# Zinc finger and BTB domain containing 21 (Zbtb21), Rattus norvegicus

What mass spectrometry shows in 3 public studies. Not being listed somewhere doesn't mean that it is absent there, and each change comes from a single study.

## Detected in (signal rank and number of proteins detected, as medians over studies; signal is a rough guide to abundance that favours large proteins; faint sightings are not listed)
- cultured neuronal cells: #1800 of 6300 (1 study)

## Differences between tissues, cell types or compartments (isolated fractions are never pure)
- nucleus vs total lysate, in Rattus norvegicus INS-1E cells: 4.7-fold higher (n=3)

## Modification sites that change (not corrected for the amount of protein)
- S463 phosphorylation (D3ZVF2): aripiprazole vs untreated, in differentiated rat L6 myotubes: 1.5-fold higher (n=4)
- S463 phosphorylation (D3ZVF2): hyperosmotic stress vs untreated, in differentiated rat L6 myotubes: 1.9-fold lower (n=3)
- T459 phosphorylation (D3ZVF2): aripiprazole vs untreated, in differentiated rat L6 myotubes: 1.5-fold higher (n=4)
- T459 phosphorylation (D3ZVF2): hyperosmotic stress vs untreated, in differentiated rat L6 myotubes: 1.7-fold lower (n=3)